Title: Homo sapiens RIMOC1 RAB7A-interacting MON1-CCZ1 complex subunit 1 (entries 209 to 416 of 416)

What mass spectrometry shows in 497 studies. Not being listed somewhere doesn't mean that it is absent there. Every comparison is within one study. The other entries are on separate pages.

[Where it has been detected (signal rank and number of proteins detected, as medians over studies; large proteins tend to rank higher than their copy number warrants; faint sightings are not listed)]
- AsPC-1 cells  rank 3600 of 6700 (1 study)
- UM-UC-3 cells  rank 3200 of 5200 (1 study)
- LGG275 astrocytoma cells  rank 3200 of 5300 (1 study)
- SK-N-BE(2)-C cells  rank 3100 of 4700 (1 study)
- OPM-2 cells  rank 4000 of 8100 (1 study)
- VCaP cells  rank 3800 of 7100 (1 study)
- AML cells  rank 3500 of 6200 (2 studies, 2600 to 4400)
- OCI-AML5 cells  rank 3400 of 5900 (1 study)
- mammary epithelial and breast cancer cell lines  rank 2900 of 4300 (1 study)
- U-87 MG cells  rank 4000 of 7900 (2 studies, 3600 to 4300)
- PLB-985 cells  rank 3500 of 5900 (1 study)
- SUM159PT cells  rank 3300 of 5500 (3 studies, 2500 to 3700)
- SK-N-BE(2) cells  rank 3500 of 6000 (1 study)
- A375 cells  rank 3500 of 6000 (10 studies, middle half 2400 to 4100)
- Caco-2 cells (Homo sapiens with Severe acute respiratory syndrome coronavirus 2)  rank 3600 of 6300 (2 studies, 3300 to 3800)
- intestinal organoid monolayers (Homo sapiens with microbial community)  rank 3600 of 6300 (1 study)
- iPSC-derived retinal pigment epithelium  rank 3900 of 7600 (1 study)
- thoracic aorta  rank 3700 of 6800 (1 study)
- stem cell-derived cerebral organoids  rank 3400 of 5600 (1 study)
- iPSC-derived myoblasts  rank 3400 of 5700 (1 study)
- A549 cells  rank 3800 of 6900 (16 studies, middle half 2600 to 4100)
- EOL-1 cells  rank 3500 of 5900 (1 study)
- hippocampal graft (Homo sapiens with Mus musculus)  rank 4000 of 7600 (1 study)
- iPSC-derived microglia  rank 3700 of 6500 (1 study)
- myotubes  rank 3200 of 4800 (1 study)
- SW480 cells  rank 4200 of 8500 (3 studies, 3300 to 5100)
- DAOY cells  rank 3900 of 7000 (1 study)
- A549 cells (Homo sapiens with Severe acute respiratory syndrome coronavirus 2)  rank 3400 of 5500 (2 studies, 2100 to 4700)
- DU145 cells  rank 3600 of 6000 (1 study)
- peripheral blood leukemia cells  rank 3500 of 5700 (2 studies, 3100 to 3900)
- LS180 cells  rank 4800 of 11000 (1 study)
- MDA-MB-468 cells  rank 4300 of 8800 (2 studies, 4200 to 4500)
- PC-3 cells  rank 3700 of 6400 (5 studies, 1600 to 5100)
- RS4;11 cells  rank 3600 of 5800 (1 study)
- AC16 cells  rank 3800 of 6500 (2 studies, 3200 to 4300)
- GSC456 glioblastoma stem cells  rank 3900 of 7000 (1 study)
- white matter  rank 3900 of 6900 (1 study)
- 22Rv1 cells  rank 3300 of 5100 (3 studies, 2800 to 4000)
- MM.1S cells  rank 3900 of 6900 (4 studies, 3000 to 4700)
- fibroblasts  rank 3700 of 6000 (2 studies, 2900 to 4500)
- iPSC-derived dopaminergic neurons  rank 4400 of 8800 (1 study)
- induced hepatocytes  rank 3600 of 5900 (1 study)
- jejunal mucosa  rank 3800 of 6400 (1 study)
- MV4-11 cells  rank 3700 of 6000 (3 studies, 1400 to 4300)
- left ventricle  rank 3700 of 6100 (2 studies, 3000 to 4500)
- ovarian clear cell carcinoma cells  rank 3700 of 6100 (1 study)
- T-ALL cells  rank 4100 of 7500 (1 study)
- Hs 578T cells  rank 3600 of 5800 (1 study)
- iPSC-derived cardiac cells  rank 3900 of 6800 (1 study)
- HUVEC  rank 4400 of 8500 (3 studies, 3700 to 5300)
- NCI-H660 cells  rank 4600 of 9500 (1 study)
- EA.hy926 cells  rank 4200 of 7900 (2 studies, 4200 to 4300)
- MOLM-13 cells  rank 4200 of 7600 (2 studies, 3700 to 4700)
- JJN-3 cells  rank 4400 of 8400 (1 study)
- hTERT RPE-1 cells  rank 4000 of 7100 (3 studies, 1700 to 4300)
- Flp-In T-REx 293 cells  rank 4400 of 8300 (1 study)
- HCT116 cells  rank 3900 of 6500 (16 studies, middle half 3100 to 4100)
- SIG-M5 cells  rank 3700 of 5800 (1 study)
- iPSC-derived midbrain progenitor cells  rank 3900 of 6700 (1 study)
- A375R cells  rank 3600 of 5600 (1 study)
- A549 cells (Homo sapiens with Simian adenovirus Y25 with Severe acute respiratory syndrome coronavirus 2)  rank 3900 of 6400 (1 study)
- intestinal organoid monolayers  rank 3900 of 6300 (1 study)
- KG-1a cells  rank 3700 of 6000 (1 study)
- KBM-7 cells  rank 4200 of 7500 (1 study)
- kidney tubular epithelial cells  rank 4700 of 9200 (1 study)
- mammary xenograft tumor (Homo sapiens with Mus musculus)  rank 4400 of 8100 (1 study)
- HEL92.1.7 cells  rank 3700 of 5800 (1 study)
- LS1034 cells  rank 4300 of 7900 (1 study)
- THP-1 macrophages (Homo sapiens with Vaccinia virus)  rank 4200 of 7200 (1 study)
- cancer-associated fibroblasts  rank 4000 of 6700 (2 studies, 3700 to 4300)
- BT-20 cells  rank 3800 of 6000 (2 studies, 2200 to 5400)
- endothelial colony forming cells  rank 4500 of 8300 (1 study)
- Mast97 cells  rank 4600 of 8700 (1 study)
- Calu-3 cells (Homo sapiens with Severe acute respiratory syndrome coronavirus 2)  rank 4300 of 7400 (3 studies, 3900 to 4400)
- SW1463 cells  rank 4600 of 8600 (1 study)
- OVCAR-8 cells  rank 4000 of 6300 (2 studies, 3700 to 4300)
- soleus muscle  rank 3800 of 5800 (1 study)
- liver spheroids  rank 3900 of 5900 (1 study)
- T-REx-293 cells  rank 4200 of 7100 (2 studies, 2700 to 5700)
- BJ-5ta cells  rank 4000 of 6400 (1 study)
- ML-2 cells  rank 3800 of 5800 (1 study)
- naive T cells  rank 3700 of 5400 (1 study)
- Calu-3 cells  rank 4400 of 7400 (2 studies, 4100 to 4600)
- H441 cells  rank 4500 of 7700 (2 studies, 4400 to 4500)
- KCNR cells  rank 4700 of 8700 (1 study)
- A673 cells  rank 4000 of 6300 (1 study)
- Panc-1 cells  rank 4100 of 6600 (5 studies, 860 to 4800)
- Mono-Mac-6 cells  rank 3900 of 6000 (1 study)
- SKM-1 cells  rank 4000 of 6000 (1 study)
- BT-549 cells  rank 4400 of 7200 (2 studies, 3800 to 4900)
- MRC-5 cells (Homo sapiens with Simian adenovirus Y25 with Severe acute respiratory syndrome coronavirus 2)  rank 4000 of 5900 (1 study)
- NCI-H929 cells  rank 4800 of 8500 (1 study)
- KG-1 cells  rank 4000 of 6000 (1 study)
- fibroblasts (Homo sapiens with Murine respirovirus)  rank 4400 of 7300 (1 study)
- MAST109 cells  rank 4900 of 8700 (1 study)
- melanoma cells  rank 4100 of 6100 (2 studies, 3200 to 5000)
- ME-1 cells  rank 4000 of 5800 (1 study)
- enteroids  rank 4200 of 6300 (1 study)
- HT-29 cells  rank 4800 of 8300 (4 studies, 3900 to 6000)
- umbilical vein endothelial cells  rank 4300 of 6500 (1 study)
- LNCaP cells  rank 4300 of 6300 (3 studies, 4100 to 4300)
- MCF10A cells  rank 4600 of 7400 (3 studies, 3600 to 4700)
- retinal pigment epithelium  rank 4600 of 7100 (1 study)
- OV81.2 cells  rank 4600 of 7200 (1 study)
- SK-MEL-2 cells  rank 4900 of 8000 (1 study)
- colon organoids  rank 4700 of 7500 (1 study)
- colon cancer cells  rank 4200 of 6100 (1 study)
- MEG-01 cells  rank 4700 of 7400 (1 study)
- GP2d cells  rank 4300 of 6200 (1 study)
- prostate cancer cells  rank 5400 of 9600 (1 study)
- renal proximal tubular epithelial cells (Homo sapiens with BK polyomavirus)  rank 4700 of 7500 (1 study)
- KM12C cells  rank 4500 of 6800 (1 study)
- CD34+ hematopoietic stem/progenitor cells  rank 4600 of 7000 (1 study)
- prefrontal cortex  rank 5100 of 8500 (1 study)
- renal proximal tubular epithelial cells  rank 4800 of 7500 (1 study)
- hepatic stellate cells  rank 4500 of 6400 (1 study)
- cultured cancer cells  rank 5100 of 8300 (1 study)
- Ewing sarcoma cells  rank 4800 of 7300 (1 study)
- K029A cells  rank 4600 of 6600 (1 study)
- cardiac endothelial cells  rank 5200 of 8400 (1 study)
- KM12SM cells  rank 4700 of 6700 (1 study)
- OCI-Ly1 cells  rank 5100 of 7900 (1 study)
- urothelial cells (Homo sapiens with BK polyomavirus)  rank 5000 of 7500 (1 study)
- HaCaT cells  rank 5400 of 9000 (2 studies, 5200 to 5700)
- aortic endothelial cells  rank 5300 of 8600 (1 study)
- lung endothelial cells  rank 5300 of 8500 (1 study)
- liver metastasis  rank 4900 of 7000 (1 study)
- kidney endothelial cells  rank 5400 of 8500 (1 study)
- urothelial cells  rank 5100 of 7500 (1 study)
- liver endothelial cells  rank 5400 of 8400 (1 study)
- ARPE-19 cells  rank 5400 of 8300 (1 study)
- blood outgrowth endothelial cells  rank 5500 of 8300 (1 study)
- MEL202 R625G-DEG cells  rank 5400 of 7900 (1 study)
- colorectal tumor  rank 6100 of 10000 (1 study)
- brain endothelial cells  rank 5800 of 8500 (1 study)
- D283 Med cells  rank 6500 of 9600 (1 study)

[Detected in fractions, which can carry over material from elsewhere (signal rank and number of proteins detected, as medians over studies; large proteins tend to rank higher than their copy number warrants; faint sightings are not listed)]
- HEK293F cells, cytoplasm  rank 1100 of 5700 (1 study)

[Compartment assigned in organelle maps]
- cytosol  Flp-In 293 cells, HEK293 cells, iNeurons, A549 cells

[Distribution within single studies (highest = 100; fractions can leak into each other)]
- HCC70 cells 100, HCC1937 cells 86, HCC1187 cells 86, SK-BR-3 cells 86, down to HCC1569 cells 49
- MDA-MB-157 cells 100, T47D cells 85, HCC1419 cells 81, BT-20 cells 77, down to SUM149PT cells 57
- OCI-AML3 cells 100, PL-21 cells 87, UT-7 cells 86, NB4 cells 85, down to THP-1 cells 30
- G-361 cells 100, SK-MEL-1 cells 94, A375 cells 82, SH-4 cells 75, down to RPMI-7951 cells 37
- Kasumi-9 cells 100, P30-OHKUBO cells 80, SUP-B15 cells 74, LC4-1 cells 72, down to COG-LL-317 cells 46
- COR-L24 cells 100, TT cells 69, KYSE-270 cells 8, SU.86.86 cells 2
- SNU-182 cells 100, Huh7 cells 63, HuH-6 cells 45, SNU-387 cells 41, down to HLE cells 25
- NCI-H1975 cells 100, K562 cells 76, NCI-H2030 cells 75, A431 cells 67, down to SK-MEL-2 cells 26
- HPAC cells 100, MIA PaCa-2 cells 58, AsPC-1 cells 38, PANC-1 cells 25, down to SW1990 cells 9
- SNU-182 cells 100, Huh7 cells 63, PH5CM-LTb1 cells 46, Huh-6 cells 45, down to HLE cells 25
- fractions of neural stem cells: cytosol 100, whole 86, nucleus 26

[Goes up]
- cultured human cells | covalent PIN1 inhibitor CL41 vs DMSO | 1.3-fold (n=2)
- cultured human cells (FamC set) | Torin vs DMSO | 1.3-fold (n=4)
- embryoid bodies differentiated from human HS980 embryonic stem cells vs human HS980 embryonic stem cells | embryoid body differentiation vs undifferentiated stem cells | 1.3-fold (n=3)
- crude chromatin fraction of human HEK293 cells | heat shock vs control | 5-fold (n=3)
- crude chromatin fraction of human HEK293 cells | heat shock followed by recovery vs control | 4.5-fold (n=3)
- human HEK293T cells | OX40L overexpression vs wild type | quantified only in OX40L cells (n=4)
- human HEK293T cells | 10-fold excess cysteine vs complete medium (24 h) | 1.6-fold (n=4)
- human HT-1080 fibrosarcoma cells | miR-940 overexpression vs control pre-miR transfection | 2.7-fold (n=4)
- human Huh7 hepatoma cells | MERS-CoV infection (24 h) vs mock | 1.6-fold (n=3)
- proliferative early-passage human IMR90 lung fibroblasts | serum starvation (0.01% FBS, 1 day) vs complete medium | 1.6-fold (n=3)
- H9 human embryonic stem cells differentiating into induced neurons by NGN2 induction | day 4 vs day 0 of neuronal differentiation | 1.4-fold (n=2)
- H9 human embryonic stem cells differentiating into induced neurons by NGN2 induction | day 6 vs day 0 of neuronal differentiation | 1.5-fold (n=2)
- H9 human embryonic stem cells differentiating into induced neurons by NGN2 induction | day 8 vs day 0 of neuronal differentiation | 1.6-fold (n=2)
- H9 human embryonic stem cells differentiating into induced neurons by NGN2 induction | day 10 vs day 0 of neuronal differentiation | 1.6-fold (n=2)
- H9 human embryonic stem cells differentiating into induced neurons by NGN2 induction | day 12 vs day 0 of neuronal differentiation | 1.6-fold (n=2)
- human NGN3-inducible iPSC-derived neurons (NGN3m line) differentiated in culture | day 5 vs day 0 of doxycycline-induced NGN3 differentiation | 1.6-fold (n=3)
- human K029A melanoma cells | chronic BRAF-inhibitor resistant vs parental, both DMSO-treated | 1.5-fold (n=3)
- liver tissue from patients with hepatocellular carcinoma | hepatocellular carcinoma tumor vs adjacent non-tumor tissue | 2.4-fold (n=124)
- lung tissue of non-small cell lung cancer patients | lung tumor vs normal tumor-adjacent tissue | 1.5-fold (n=25)
- human MCF7 breast cancer cells | long-term estrogen-deprived (LTED) vs parental, both serum-starved and unstimulated | 1.6-fold (n=3)
- laser-microdissected cells from formalin-fixed prostate tissue of a patient with signet ring cell carcinoma | signet ring carcinoma cells vs non-cancerous epithelial cells | 3.7-fold (n=3)
- human ReNcell neural stem cells differentiated into neurons | day 3 vs day 0 of neuronal induction, 2D culture | 1.4-fold (n=2)
- human ReNcell neural stem cells differentiated into neurons | day 8 vs day 0 of neuronal induction, 2D culture | 1.6-fold (n=2)
- human ReNcell neural stem cells differentiated into neurons | day 18 vs day 0 of neuronal induction, 2D culture | 1.4-fold (n=2)
- human ReNcell neural stem cells differentiated into neurons | day 18 vs day 0 of neuronal induction, 3D culture | 1.4-fold (n=2)
- human SH-SY5Y neuroblastoma cells | heterozygous USP7 knockout vs wild type, differentiated | 1.5-fold (n=3)
- PMA-differentiated human THP-1 macrophages | LPS + IFNγ (48 h) vs PBS control | 5.8-fold (n=4)
- tissue-engineered human veins | reconditioning with whole blood vs decellularized | 1.5-fold (n=15)

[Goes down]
- human 22Rv1 prostate cancer cells vs human RWPE-1 benign prostate epithelial cells | 22Rv1 prostate cancer cells vs benign RWPE-1 cells, both in MEM | 1.7-fold (n=3)
- surgically resected breast tissue from patients with triple-negative breast cancer | triple-negative breast tumor vs matched adjacent non-tumor tissue | 1.6-fold (n=9)
- human HEK293 cells | MRPS27 knockout vs wild type | 1.5-fold (n=4)
- human HEK293 cells grown on galactose medium | HA-tagged Orf9b expression vs mock, in wild-type cells | quantified only in WT mock (n=4)
- human HEK293T cells | cPDS vs untreated | 2-fold (n=5)
- FBXO31-knockout human HEK293T cells carrying Shield-1-inducible DD-FLAG-FBXO31 | FBXO31 D334N vs wild-type FBXO31, both induced with Shield-1 for 12 h | 2.6-fold (n=3)
- human HFFF-TERT fibroblasts | MG132 (from 2 h after infection) vs no MG132, in vaccinia virus infection at 12 h | 1.3-fold (n=3)
- human induced pluripotent stem cells 201B7 vs human dermal fibroblasts HDF1388 in culture | iPSC 201B7 vs parental dermal fibroblasts | 1.6-fold (n=3)
- human Ff-I01 iPSCs differentiated into hepatocyte-like cells in 2D culture | day 7 of differentiation vs day 0 iPSCs | 1.3-fold (n=3)
- human Ff-I01 iPSCs differentiated into hepatocyte-like cells in 2D culture | day 11 of differentiation vs day 0 iPSCs | 1.5-fold (n=3)
- human Ff-I01 iPSCs differentiated into hepatocyte-like cells in 2D culture | day 13 of differentiation vs day 0 iPSCs | 1.7-fold (n=3)
- human Ff-I01 iPSCs differentiated into hepatocyte-like cells in 2D culture | day 17 of differentiation vs day 0 iPSCs | 4-fold (n=2)
- human Ff-I01 iPSCs differentiated into hepatocyte-like cells in 2D culture | day 21 of differentiation vs day 0 iPSCs | 1.8-fold (n=3)
- human MDA-MB-231 breast cancer cells | palbociclib (7 days) vs DMSO, in serum-containing medium | 1.3-fold (n=2)
- human MM.1S multiple myeloma cells | E14 (1 µM, 18 h) vs DMSO | 1.5-fold (n=4)
- human MOLM-14 acute myeloid leukemia cells | 100 nM crenolanib vs DMSO control | 1.8-fold (n=3)
- human PaTu-8902 pancreatic cancer cells | 500 nM brequinar (7 days) vs DMSO | 1.4-fold (n=3)
- human PC3 prostate cancer cells vs human RWPE-1 benign prostate epithelial cells | PC3 prostate cancer cells vs benign RWPE-1 cells, both in MEM | 1.8-fold (n=3)
- human THP-1 cells | Semliki Forest virus infection vs mock | 2-fold (n=4)
- PMA-differentiated human THP-1 macrophages vs human THP-1 cells | PMA-differentiated M0 macrophages vs undifferentiated THP-1 monocytes | 1.6-fold (n=3)
- human U937 promonocytic cells | DON plus prostratin vs untreated | 1.5-fold (n=3)

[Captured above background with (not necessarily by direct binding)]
- anti-FLAG pull-downs from human MDA-MB-231 cells | Flag-UBL3 pull-down vs Flag empty vector | quantified only in Flag-UBL3 (n=3)

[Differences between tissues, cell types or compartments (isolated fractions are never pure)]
- Homo sapiens CD4+ T cells | nucleus vs cytosol, resting cells | 6-fold lower (n=3)
- Homo sapiens CD4+ T cells | membrane/organelle fraction vs cytosol, resting cells | 4.5-fold lower (n=3)
- Homo sapiens | immortalized HCMEC/D3 cells vs primary HBMVEC | 1.8-fold higher (n=3)
- Homo sapiens HEK293F cells | nuclear fraction vs cytoplasmic fraction | 2.2-fold lower (n=4)
- Homo sapiens | HT-29 cells vs iPSCs | 1.3-fold lower (n=3)
- extracellular vesicles from human MDA-MB-231 breast cancer cells | MoVes vs small EVs | 2.7-fold higher (n=3)
- human neural stem cells | nucleus vs whole cell input | 3-fold lower (n=4)
- human neural stem cells | nucleus vs cytosol | 3.8-fold lower (n=4)
- Homo sapiens | RKO cells vs iPSCs | 1.7-fold lower (n=3)